**Tdp1, Tyrosyl-DNA phosphodiesterase 1, Drosophila melanogaster**

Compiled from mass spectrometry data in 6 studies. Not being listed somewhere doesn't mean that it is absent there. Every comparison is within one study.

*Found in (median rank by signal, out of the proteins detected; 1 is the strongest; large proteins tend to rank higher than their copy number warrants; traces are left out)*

- preblastoderm embryo extract | rank 680 of 2500 (1 study)
- S2R+ cells | rank 1700 of 4200 (1 study)
- embryo | rank 1100 of 1600 (1 study)
- prepupa | rank 4700 of 6900 (1 study)

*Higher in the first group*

- wing imaginal discs of third-instar larvae of Drosophila melanogaster | RpS3 heterozygous mutant vs wild type | 2× (n=3)

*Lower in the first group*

- wing imaginal discs of third-instar larvae of Drosophila melanogaster | additional heterozygous Xrp1 M2-73 mutation vs RpS3 heterozygous mutant alone | 1.8× (n=3)

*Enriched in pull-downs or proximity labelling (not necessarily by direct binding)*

- nucleic acid affinity pull-downs from lysates of Drosophila melanogaster S2 cells | poly(I:C) vs poly(C) | quantified only in poly(I:C) (n=4)